== AHL17 – AT-hook motif nuclear-localized protein 17 in Arabidopsis thaliana [Q9LTA2] ==

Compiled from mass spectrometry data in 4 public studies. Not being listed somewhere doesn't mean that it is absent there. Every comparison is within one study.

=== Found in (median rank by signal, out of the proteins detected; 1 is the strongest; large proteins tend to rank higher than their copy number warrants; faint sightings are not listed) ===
- seed | rank 2500 of 7800 (1 study)

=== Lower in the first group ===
- seeds of Arabidopsis thaliana accession Cvi-0 vs seeds of Arabidopsis thaliana accession Col-0 | Cvi-0 vs Col-0, imbibed seeds, monosomal fraction | 5-fold (n=3)
- 8-day-old dark-grown seedlings of Arabidopsis thaliana | lon1-1 mutant vs wild type Col-0 | 2-fold (n=3)

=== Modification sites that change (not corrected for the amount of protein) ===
- K217 ubiquitination (K-ε-GG) (Q9LTA2): 10-day-old Arabidopsis thaliana seedlings | dexamethasone (10 µM, 6 h, VND7 induction) vs mock, in VND7-VP16-GR line | 11-fold higher (n=4)